# Fecal bile acids in female C57BL/6 mice after 21 days on 2% cholestyramine versus control diet

Female C57BL/6 mice were started at 4 weeks of age on a control diet or one containing 2% cholestyramine, a bile acid–binding resin that prevents intestinal reabsorption of bile acids. Feces taken after 21 days were analysed for bile acids by reversed-phase LC-MS in negative mode.

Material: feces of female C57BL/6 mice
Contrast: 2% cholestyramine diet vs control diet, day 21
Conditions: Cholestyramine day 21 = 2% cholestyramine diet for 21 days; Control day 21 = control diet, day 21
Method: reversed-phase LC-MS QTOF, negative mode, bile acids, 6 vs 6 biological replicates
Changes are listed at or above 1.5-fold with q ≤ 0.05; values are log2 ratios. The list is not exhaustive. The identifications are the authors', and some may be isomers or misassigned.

Of 15 compounds tested, 7 were higher and 6 lower in “Cholestyramine day 21” than in “Control day 21”.

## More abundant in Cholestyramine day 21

| metabolite | log2 ratio | same direction in |
| --- | --- | --- |
| Taurocholic acid | +8.6 | 6/6 |
| Taurochenodeoxycholic acid | +7.8 | 6/6 |
| Tauroursodeoxycholic acid | +5.8 | 6/6 |
| Chenodeoxycholic acid | +3.5 | 6/6 |
| Cholic acid | +2.9 | 6/6 |
| Glycocholic acid | +2.8 | 6/6 |
| Glycochenodeoxycholic acid | +1.2 | 6/6 |

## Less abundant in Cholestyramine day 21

| compound | log2 ratio | same direction in |
| --- | --- | --- |
| Ursodeoxycholic acid | -5.6 | 6/6 |
| Hyodeoxycholic acid | -2.7 | 6/6 |
| Taurohyodeoxycholic acid | -2.1 | 6/6 |
| Glycolithocholic acid | -1.8 | 6/6 |
| Taurodeoxycholic acid | -1.2 | 6/6 |
| Lithocholic acid | -0.9 | 6/6 |

Taurine-conjugated primary bile acids, especially taurocholic and taurochenodeoxycholic acid, increase by more than two orders of magnitude. Ursodeoxycholic, hyodeoxycholic and lithocholic acids, which depend on gut bacterial transformation, decrease, consistent with less bacterial deconjugation and modification of the sequestered pool.